# Signal recognition particle receptor FtsY (ftsY) in Pseudomonas aeruginosa [Q9I6C1]

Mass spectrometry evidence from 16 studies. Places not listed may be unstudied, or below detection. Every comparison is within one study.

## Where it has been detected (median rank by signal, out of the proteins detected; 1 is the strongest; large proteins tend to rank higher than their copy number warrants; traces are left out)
  cultured cells (Pseudomonas aeruginosa with Pseudomonas phage phiKZ) | rank 470 of 3000 (2 studies, 440 to 490)
  cultured cells (Pseudomonas aeruginosa with Pseudomonas phage WCHPA-P1) | rank 580 of 3400 (1 study)
  cultured cells | rank 930 of 2900 (12 studies, middle half 790 to 1100)
  intracellular in epithelial cells (Pseudomonas aeruginosa with Homo sapiens) | rank 1700 of 4200 (1 study)

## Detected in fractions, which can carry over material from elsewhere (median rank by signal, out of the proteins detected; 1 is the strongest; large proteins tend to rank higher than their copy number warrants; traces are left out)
  cultured cells, cell surface | rank 250 of 930 (1 study)
  cultured cells, soluble fraction | rank 630 of 2200 (1 study)